== Oryza sativa UAM1 UDP-arabinopyranose mutase 1 ==

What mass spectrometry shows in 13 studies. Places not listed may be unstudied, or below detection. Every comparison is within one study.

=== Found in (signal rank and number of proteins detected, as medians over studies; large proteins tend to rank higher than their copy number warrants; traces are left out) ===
• shoot | rank 27 of 4300 (1 study)
• shoot (Oryza sativa with Rhizoctonia solani) | rank 27 of 4300 (1 study)
• seedling | rank 71 of 4200 (1 study)
• anther | rank 46 of 1700 (1 study)
• cultured cells | rank 140 of 1900 (1 study)
• seed | rank 290 of 6000 (1 study)
• leaf | rank 280 of 4500 (8 studies, middle half 150 to 390)
• leaf (Oryza sativa with Schizotetranychus oryzae) | rank 120 of 510 (1 study)
• leaf (Oryza sativa with Magnaporthe oryzae) | rank 300 of 2300 (1 study)

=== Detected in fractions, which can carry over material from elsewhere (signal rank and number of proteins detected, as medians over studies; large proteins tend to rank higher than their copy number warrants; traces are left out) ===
• shoot, extracellular vesicles | rank 210 of 3900 (1 study)
• shoot, extracellular vesicles (Oryza sativa with Rhizoctonia solani) | rank 200 of 3300 (1 study)
• mature grain, starch granules | rank 250 of 1200 (1 study)